Protein disulfide-isomerase A5 (Pdia5), Rattus norvegicus

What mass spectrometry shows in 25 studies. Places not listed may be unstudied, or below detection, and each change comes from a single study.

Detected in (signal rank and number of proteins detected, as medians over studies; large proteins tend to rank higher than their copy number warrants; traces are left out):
  spermatids; rank 200 of 4200 (1 study)
  spermatocytes; rank 280 of 4300 (1 study)
  prostate; rank 470 of 3900 (1 study)
  liver; rank 490 of 3300 (11 studies, middle half 380 to 530)
  Sertoli cells; rank 580 of 4400 (1 study)
  primary hepatocytes; rank 540 of 2200 (1 study)
  bone marrow mesenchymal stromal cells; rank 1000 of 7300 (1 study)
  ovary; rank 930 of 2400 (1 study)
  glomerulus; rank 1500 of 6200 (1 study)
  primitive heart tube; rank 2300 of 7100 (1 study)
  kidney tubules; rank 2200 of 5900 (1 study)
  atrial cardiomyocytes; rank 2100 of 4400 (1 study)
  heart primordium; rank 2800 of 7200 (1 study)
  cardiomyocytes; rank 2500 of 5500 (1 study)
  left atrium; rank 3800 of 5600 (1 study)
  right ventricle; rank 3700 of 5300 (1 study)
  heart; rank 4500 of 6700 (1 study)

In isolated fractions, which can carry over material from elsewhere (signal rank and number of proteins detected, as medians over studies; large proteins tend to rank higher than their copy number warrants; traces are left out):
  liver, microsomes; rank 630 of 5400 (1 study)
  spermatids, manchette; rank 410 of 1700 (1 study)

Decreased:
  angiotumoroid (tumor cells plus microvascular fragments) vs tumor cell spheroid — angiotumoroids of primary rat breast tumor cells co-cultured with adipose-derived microvascular fragments in low-attachment culture vs spheroids of primary rat breast tumor cells grown in low-attachment culture — 1.7-fold (n=4)

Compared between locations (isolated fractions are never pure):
  testis vs liver, both fresh frozen — Rattus norvegicus — 2.3-fold lower (n=4)